Protein content of mock-infected human iPSC-derived brain organoids [1-261 of 5235]

Brain organoids are three-dimensional cultures grown from human induced pluripotent stem cells. They contain neural progenitors, neurons and astrocytes arranged in structures that resemble the developing cortex. These organoids were mock-infected as controls for an Oropouche virus infection study and lysed whole for proteomics.

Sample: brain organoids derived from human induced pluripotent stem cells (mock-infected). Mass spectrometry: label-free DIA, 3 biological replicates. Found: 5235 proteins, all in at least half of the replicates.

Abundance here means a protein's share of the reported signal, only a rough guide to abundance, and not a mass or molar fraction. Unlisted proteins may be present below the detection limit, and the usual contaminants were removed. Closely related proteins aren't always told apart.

* Histone H2A type 2-B (H2AC21): 48000 ppm
* Actin, cytoplasmic 2 (ACTG1): 41000 ppm
* Histone H2A type 1 (H2AC11/H2AC12/H2AC14): 41000 ppm
* Histone H2B type 1-A (H2BC1): 40000 ppm
* Histone H4 (H4C1): 35000 ppm
* Histone H3.1 (H3C1): 27000 ppm
* Tubulin alpha-1C chain (TUBA1C): 25000 ppm
* Tubulin beta-3 chain (TUBB3): 21000 ppm
* Histone H2B type 1-J (H2BC11/H2BC21): 16000 ppm
* Histone H2AX (H2AX): 13000 ppm
* Tubulin beta chain (TUBB): 11000 ppm
* Histone H2B type 1-L (H2BC13): 11000 ppm
* Elongation factor 1-alpha 2 (EEF1A2): 10000 ppm
* Glyceraldehyde-3-phosphate dehydrogenase (GAPDH): 9500 ppm
* Tubulin beta-4A chain (TUBB4A): 8200 ppm
* Histone H1.4 (H1-4): 6700 ppm
* Pyruvate kinase PKM (PKM): 5300 ppm
* Tubulin beta-2A chain (TUBB2A): 5200 ppm
* Peptidyl-prolyl cis-trans isomerase A (PPIA): 5000 ppm
* Histone H1.5 (H1-5): 4800 ppm
* Tubulin beta-6 chain (TUBB6): 4700 ppm
* Heat shock protein 75 kDa, mitochondrial (TRAP1): 4700 ppm
* 14-3-3 protein epsilon (YWHAE): 4600 ppm
* Elongation factor 1-alpha 1 (EEF1A1): 4200 ppm
* Cofilin-1 (CFL1): 4200 ppm
* Heat shock protein HSP 90-alpha (HSP90AA1): 4100 ppm
* Ubiquitin-ribosomal protein eS31 fusion protein (RPS27A): 4100 ppm
* Vimentin (VIM): 3800 ppm
* Peroxiredoxin-1 (PRDX1): 3700 ppm
* Heterogeneous nuclear ribonucleoproteins A2/B1 (HNRNPA2B1): 3200 ppm
* 14-3-3 protein zeta/delta (YWHAZ): 3100 ppm
* High mobility group protein B1 (HMGB1): 3000 ppm
* L-lactate dehydrogenase A chain (LDHA): 3000 ppm
* Tubulin alpha-4A chain (TUBA4A): 3000 ppm
* Tubulin beta-2B chain (TUBB2B): 2900 ppm
* Tubulin alpha-8 chain (TUBA8): 2900 ppm
* Heat shock cognate 71 kDa protein (HSPA8): 2900 ppm
* Glutathione S-transferase P (GSTP1): 2800 ppm
* Histone H2A.Z (H2AZ1/H2AZ2): 2500 ppm
* Alpha-enolase (ENO1): 2400 ppm
* L-lactate dehydrogenase B chain (LDHB): 2200 ppm
* Dihydropyrimidinase-related protein 3 (DPYSL3): 2200 ppm
* Heterogeneous nuclear ribonucleoprotein A1 (HNRNPA1): 2200 ppm
* Heterogeneous nuclear ribonucleoprotein D0 (HNRNPD): 2200 ppm
* Macrophage migration inhibitory factor (MIF): 2200 ppm
* Histone H2A type 1-B/E (H2AC4/H2AC25): 2100 ppm
* Dihydropyrimidinase-related protein 1 (CRMP1): 2100 ppm
* Triosephosphate isomerase (TPI1): 2000 ppm
* Dihydropyrimidinase-related protein 2 (DPYSL2): 2000 ppm
* Beta-enolase (ENO3): 1900 ppm
* 14-3-3 protein theta (YWHAQ): 1900 ppm
* Creatine kinase B-type (CKB): 1800 ppm
* Peroxiredoxin-2 (PRDX2): 1800 ppm
* Eukaryotic initiation factor 4A-III (EIF4A3): 1800 ppm
* Large ribosomal subunit protein uL11 (RPL12): 1800 ppm
* Heat shock protein HSP 90-beta (HSP90AB1): 1800 ppm
* Heterogeneous nuclear ribonucleoprotein K (HNRNPK): 1700 ppm
* Large ribosomal subunit protein uL4 (RPL4): 1700 ppm
* Fructose-bisphosphate aldolase A (ALDOA): 1600 ppm
* Small ribosomal subunit protein eS25 (RPS25): 1600 ppm
* Ubiquitin carboxyl-terminal hydrolase isozyme L1 (UCHL1): 1600 ppm
* GTP-binding nuclear protein Ran (RAN): 1500 ppm
* ATP synthase F(1) complex subunit alpha, mitochondrial (ATP5F1A): 1500 ppm
* Histone H1.2 (H1-2): 1500 ppm
* Stathmin (STMN1): 1500 ppm
* Ubiquitin-like modifier-activating enzyme 1 (UBA1): 1400 ppm
* Core histone macro-H2A.1 (MACROH2A1): 1400 ppm
* Endoplasmin (HSP90B1): 1400 ppm
* ATP synthase F(1) complex subunit beta, mitochondrial (ATP5F1B): 1400 ppm
* Heterogeneous nuclear ribonucleoprotein U (HNRNPU): 1400 ppm
* Putative hydrolase DDAH2 (DDAH2): 1300 ppm
* Phosphoglycerate kinase 1 (PGK1): 1300 ppm
* Nucleophosmin (NPM1): 1300 ppm
* Parkinson disease protein 7 (PARK7): 1300 ppm
* Heterogeneous nuclear ribonucleoproteins C1/C2 (HNRNPC): 1300 ppm
* Profilin-1 (PFN1): 1300 ppm
* Elongation factor 2 (EEF2): 1300 ppm
* 6-phosphogluconate dehydrogenase, decarboxylating (PGD): 1300 ppm
* Plastin-3 (PLS3): 1300 ppm
* Microtubule-associated protein 1B (MAP1B): 1300 ppm
* Phosphoglycerate mutase 1 (PGAM1): 1300 ppm
* Endoplasmic reticulum chaperone BiP (HSPA5): 1300 ppm
* Tubulin beta-4B chain (TUBB4B): 1200 ppm
* Stathmin-2 (STMN2): 1200 ppm
* Serine/threonine-protein phosphatase 2A 65 kDa regulatory subunit A alpha isoform (PPP2R1A): 1200 ppm
* Serine/arginine-rich splicing factor 3 (SRSF3): 1200 ppm
* Fascin (FSCN1): 1200 ppm
* Phosphatidylethanolamine-binding protein 1 (PEBP1): 1200 ppm
* Poly(rC)-binding protein 2 (PCBP2): 1200 ppm
* Splicing factor, proline- and glutamine-rich (SFPQ): 1100 ppm
* Gamma-enolase (ENO2): 1100 ppm
* Myristoylated alanine-rich C-kinase substrate (MARCKS): 1100 ppm
* Profilin-2 (PFN2): 1100 ppm
* AP-1 complex subunit mu-1 (AP1M1): 1100 ppm
* 60 kDa heat shock protein, mitochondrial (HSPD1): 1100 ppm
* Protein disulfide-isomerase A3 (PDIA3): 1100 ppm
* Heterogeneous nuclear ribonucleoprotein F (HNRNPF): 1100 ppm
* Nucleoside diphosphate kinase A (NME1): 1000 ppm
* Large ribosomal subunit protein eL13 (RPL13): 1000 ppm
* UTP--glucose-1-phosphate uridylyltransferase (UGP2): 1000 ppm
* Small ribosomal subunit protein uS4 (RPS9): 960 ppm
* Nucleolin (NCL): 950 ppm
* Solute carrier family 25 member 3 (SLC25A3): 950 ppm
* 14-3-3 protein gamma (YWHAG): 950 ppm
* 10 kDa heat shock protein, mitochondrial (HSPE1): 940 ppm
* Cellular retinoic acid-binding protein 1 (CRABP1): 940 ppm
* Proteasome subunit alpha type-7 (PSMA7): 930 ppm
* Cellular retinoic acid-binding protein 2 (CRABP2): 930 ppm
* RNA-binding motif protein, X chromosome (RBMX): 930 ppm
* Prostaglandin E synthase 3 (PTGES3): 920 ppm
* Malate dehydrogenase, mitochondrial (MDH2): 920 ppm
* Small ubiquitin-related modifier 3 (SUMO3): 910 ppm
* Annexin A5 (ANXA5): 880 ppm
* Protein SET (SET): 880 ppm
* Lamin-B1 (LMNB1): 860 ppm
* Fatty acid-binding protein, brain (FABP7): 860 ppm
* High mobility group protein B2 (HMGB2): 850 ppm
* ADP/ATP translocase 2 (SLC25A5): 850 ppm
* Transketolase (TKT): 840 ppm
* Reticulon-4 (RTN4): 830 ppm
* Microtubule-associated protein 2 (MAP2): 830 ppm
* Ribose-phosphate pyrophosphokinase 1 (PRPS1): 820 ppm
* Lupus La protein (SSB): 820 ppm
* Heterogeneous nuclear ribonucleoprotein H (HNRNPH1): 800 ppm
* Scaffold attachment factor B1 (SAFB): 800 ppm
* Heterogeneous nuclear ribonucleoprotein L (HNRNPL): 800 ppm
* Non-selective voltage-gated ion channel VDAC2 (VDAC2): 800 ppm
* Heterogeneous nuclear ribonucleoprotein A3 (HNRNPA3): 800 ppm
* Guanine nucleotide-binding protein G(i) subunit alpha-2 (GNAI2): 780 ppm
* Heterogeneous nuclear ribonucleoprotein Q (SYNCRIP): 780 ppm
* Serine/arginine-rich splicing factor 2 (SRSF2): 770 ppm
* Tubulin-folding cofactor B (TBCB): 760 ppm
* Small ribosomal subunit protein uS3 (RPS3): 760 ppm
* Calreticulin (CALR): 760 ppm
* Large ribosomal subunit protein uL15 (RPL27A): 750 ppm
* Peroxiredoxin-6 (PRDX6): 750 ppm
* Small ribosomal subunit protein eS4, X isoform (RPS4X): 750 ppm
* Small ribosomal subunit protein uS2 (RPSA): 740 ppm
* Small ribosomal subunit protein uS10 (RPS20): 740 ppm
* Probable ATP-dependent RNA helicase DDX17 (DDX17): 740 ppm
* Transitional endoplasmic reticulum ATPase (VCP): 730 ppm
* Rab GDP dissociation inhibitor beta (GDI2): 720 ppm
* Eukaryotic initiation factor 4A-I (EIF4A1): 720 ppm
* Large ribosomal subunit protein uL10 (RPLP0): 720 ppm
* High mobility group protein HMGI-C (HMGA2): 720 ppm
* High mobility group protein B3 (HMGB3): 710 ppm
* Rab GDP dissociation inhibitor alpha (GDI1): 700 ppm
* Calnexin (CANX): 700 ppm
* Ras-related protein Rab-14 (RAB14): 700 ppm
* Heterogeneous nuclear ribonucleoprotein M (HNRNPM): 700 ppm
* Small ribosomal subunit protein eS19 (RPS19): 690 ppm
* Lamina-associated polypeptide 2, isoform alpha (TMPO): 690 ppm
* Large ribosomal subunit protein uL23 (RPL23A): 690 ppm
* Filamin-A (FLNA): 690 ppm
* Matrin-3 (MATR3): 690 ppm
* Putative protein FAM10A5 (ST13P5): 690 ppm
* Fructose-bisphosphate aldolase C (ALDOC): 680 ppm
* Small ribosomal subunit protein uS5 (RPS2): 680 ppm
* Ras-related protein Rab-10 (RAB10): 660 ppm
* Elongation factor 1-gamma (EEF1G): 660 ppm
* Non-POU domain-containing octamer-binding protein (NONO): 660 ppm
* Large ribosomal subunit protein eL14 (RPL14): 650 ppm
* Histone H1.10 (H1-10): 640 ppm
* Moesin (MSN): 630 ppm
* Small ribosomal subunit protein eS8 (RPS8): 630 ppm
* Aspartate aminotransferase, mitochondrial (GOT2): 630 ppm
* Neutral alpha-glucosidase AB (GANAB): 630 ppm
* Malate dehydrogenase, cytoplasmic (MDH1): 630 ppm
* Isocitrate dehydrogenase [NADP] cytoplasmic (IDH1): 630 ppm
* Platelet-activating factor acetylhydrolase IB subunit alpha1 (PAFAH1B3): 630 ppm
* Heterogeneous nuclear ribonucleoprotein H3 (HNRNPH3): 620 ppm
* ATP-dependent RNA helicase A (DHX9): 620 ppm
* Large ribosomal subunit protein eL22 (RPL22): 620 ppm
* Poly(rC)-binding protein 1 (PCBP1): 620 ppm
* CYFIP-related Rac1 interactor B (CYRIB): 620 ppm
* Large ribosomal subunit protein eL8 (RPL7A): 610 ppm
* Dihydropyrimidinase-related protein 5 (DPYSL5): 610 ppm
* Small ribosomal subunit protein eS6 (RPS6): 610 ppm
* Cleavage and polyadenylation specificity factor subunit 4 (CPSF4): 610 ppm
* Peptidyl-prolyl cis-trans isomerase B (PPIB): 610 ppm
* X-ray repair cross-complementing protein 5 (XRCC5): 600 ppm
* Rho-related GTP-binding protein RhoB (RHOB): 600 ppm
* Small ribosomal subunit protein uS9 (RPS16): 600 ppm
* Non-selective voltage-gated ion channel VDAC1 (VDAC1): 600 ppm
* D-3-phosphoglycerate dehydrogenase (PHGDH): 600 ppm
* Large ribosomal subunit protein eL18 (RPL18): 590 ppm
* Interleukin enhancer-binding factor 2 (ILF2): 580 ppm
* Spliceosome RNA helicase DDX39B (DDX39B): 580 ppm
* Heterogeneous nuclear ribonucleoprotein R (HNRNPR): 580 ppm
* Thioredoxin-dependent peroxide reductase, mitochondrial (PRDX3): 570 ppm
* Large ribosomal subunit protein uL5 (RPL11): 570 ppm
* Small ribosomal subunit protein eS1 (RPS3A): 570 ppm
* Transcription intermediary factor 1-beta (TRIM28): 560 ppm
* Guanine nucleotide-binding protein G(I)/G(S)/G(T) subunit beta-1 (GNB1): 560 ppm
* Nucleosome assembly protein 1-like 1 (NAP1L1): 560 ppm
* Y-box-binding protein 1 (YBX1): 560 ppm
* Heterogeneous nuclear ribonucleoprotein D-like (HNRNPDL): 560 ppm
* Ras-related protein Rab-6A (RAB6A): 560 ppm
* Large ribosomal subunit protein uL3 (RPL3): 560 ppm
* RNA-binding protein FUS (FUS): 550 ppm
* Synaptic vesicle membrane protein VAT-1 homolog (VAT1): 550 ppm
* Heat shock protein beta-1 (HSPB1): 550 ppm
* X-ray repair cross-complementing protein 6 (XRCC6): 540 ppm
* Superoxide dismutase [Cu-Zn] (SOD1): 530 ppm
* Small ribosomal subunit protein uS13 (RPS18): 530 ppm
* Eukaryotic initiation factor 4A-II (EIF4A2): 530 ppm
* Large ribosomal subunit protein eL6 (RPL6): 530 ppm
* Clathrin heavy chain 1 (CLTC): 530 ppm
* Large ribosomal subunit protein eL29 (RPL29): 530 ppm
* Large ribosomal subunit protein uL30 (RPL7): 530 ppm
* Protein disulfide-isomerase A6 (PDIA6): 530 ppm
* Microtubule-associated protein 1 light chain 3 alpha (MAP1LC3A): 520 ppm
* Large ribosomal subunit protein eL31 (RPL31): 520 ppm
* Ubiquitin-conjugating enzyme E2 N (UBE2N): 520 ppm
* Microtubule-associated protein RP/EB family member 1 (MAPRE1): 520 ppm
* Ras-related protein Rab-11B (RAB11B): 520 ppm
* Far upstream element-binding protein 1 (FUBP1): 520 ppm
* Large ribosomal subunit protein eL24 (RPL24): 510 ppm
* Small ribosomal subunit protein RACK1 (RACK1): 510 ppm
* RNA-binding protein EWS (EWSR1): 510 ppm
* Non-selective voltage-gated ion channel VDAC3 (VDAC3): 510 ppm
* 14-3-3 protein beta/alpha (YWHAB): 510 ppm
* Serine/arginine-rich splicing factor 1 (SRSF1): 510 ppm
* T-complex protein 1 subunit theta (CCT8): 510 ppm
* Heat shock 70 kDa protein 4 (HSPA4): 510 ppm
* Interleukin enhancer-binding factor 3 (ILF3): 500 ppm
* Serine/arginine-rich splicing factor 6 (SRSF6): 500 ppm
* Ras-related C3 botulinum toxin substrate 3 (RAC3): 500 ppm
* Adenosine 5'-monophosphoramidase HINT1 (HINT1): 500 ppm
* Rho GDP-dissociation inhibitor 1 (ARHGDIA): 500 ppm
* Large ribosomal subunit protein eL19 (RPL19): 500 ppm
* T-complex protein 1 subunit epsilon (CCT5): 500 ppm
* Small ribosomal subunit protein uS15 (RPS13): 500 ppm
* Alpha-aminoadipic semialdehyde dehydrogenase (ALDH7A1): 500 ppm
* Small ribosomal subunit protein uS8 (RPS15A): 500 ppm
* KH domain-containing, RNA-binding, signal transduction-associated protein 1 (KHDRBS1): 490 ppm
* Heat shock 70 kDa protein 1-like (HSPA1L): 490 ppm
* Large ribosomal subunit protein uL2 (RPL8): 490 ppm
* Fatty acid synthase (FASN): 490 ppm
* Small ribosomal subunit protein uS11 (RPS14): 490 ppm
* Glucosidase 2 subunit beta (PRKCSH): 490 ppm
* Non-histone chromosomal protein HMG-17 (HMGN2): 490 ppm
* Cytochrome c oxidase subunit 4 isoform 1, mitochondrial (COX4I1): 490 ppm
* 14-3-3 protein eta (YWHAH): 490 ppm
* Histone H1.3 (H1-3): 490 ppm
* Small ribosomal subunit protein eS28 (RPS28): 490 ppm
* Small ribosomal subunit protein eS7 (RPS7): 490 ppm
* ADP-ribosylation factor 4 (ARF4): 480 ppm
* Lanosterol synthase (LSS): 480 ppm
* Eukaryotic translation initiation factor 5A-1 (EIF5A): 480 ppm
* Leucine-rich repeat-containing protein 4B (LRRC4B): 480 ppm
* Large ribosomal subunit protein eL36 (RPL36): 480 ppm
* Chromobox protein homolog 5 (CBX5): 480 ppm
* Neuronal migration protein doublecortin (DCX): 480 ppm
* Large ribosomal subunit protein uL18 (RPL5): 480 ppm
* Hsc70-interacting protein (ST13): 480 ppm
* T-complex protein 1 subunit zeta (CCT6A): 470 ppm
* Drebrin (DBN1): 470 ppm
* T-complex protein 1 subunit alpha (TCP1): 470 ppm
* Large ribosomal subunit protein uL22 (RPL17): 470 ppm
* Low molecular weight phosphotyrosine protein phosphatase (ACP1): 470 ppm

Histones, actin and tubulins dominate the top of the list, as expected for a whole-tissue lysate rich in dividing and differentiating cells. Neuronal beta-3 tubulin (TUBB3) and DPYSL3 rank high, reflecting the neurons in the organoids, while vimentin points to progenitor and glial cells.